# Ig heavy chain V region MOPC 104E (P01756) in Mus musculus

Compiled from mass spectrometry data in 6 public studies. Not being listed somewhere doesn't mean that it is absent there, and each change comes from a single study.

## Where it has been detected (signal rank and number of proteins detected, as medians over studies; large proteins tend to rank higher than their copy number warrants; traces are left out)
blood plasma | rank 230 of 780 (4 studies, 10 to 830)
kidney glomerulus | rank 2500 of 8800 (1 study)

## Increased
blood plasma of haptoglobin-knockout mice | 12 days after Trypanosoma brucei brucei infection vs before infection, in haptoglobin-knockout mice | quantified only in Hp-/-, infected (n=3)
isolated glomeruli of mice | anti-THSD7A IgG vs control IgG, in wild-type mice | 2.5x (n=7)